Danio rerio ndufab1a (Acyl carrier protein)

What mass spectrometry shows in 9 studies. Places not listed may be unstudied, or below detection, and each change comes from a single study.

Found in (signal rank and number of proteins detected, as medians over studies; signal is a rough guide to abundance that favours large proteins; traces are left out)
* ventricle — rank 640 of 5000 (1 study)
* heart — rank 330 of 1200 (1 study)
* larval trunk — rank 820 of 5700 (1 study)
* atrium — rank 850 of 5300 (1 study)
* eye — rank 640 of 2700 (1 study)
* endothelial cells — rank 620 of 2000 (1 study)
* sperm — rank 1800 of 4700 (1 study)
* larva — rank 2800 of 6000 (1 study)
* liver — rank 3400 of 5200 (1 study)
* PAC2 cells — rank 4400 of 6400 (1 study)

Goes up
* zebrafish PAC2 embryonic cell line cultured cells; day 14 (stationary phase) vs day 8 (exponential phase): 2.4-fold (n=4)

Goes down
* whole eyes of adult zebrafish; bbs1 knockout vs wild type: 1.8-fold (n=4)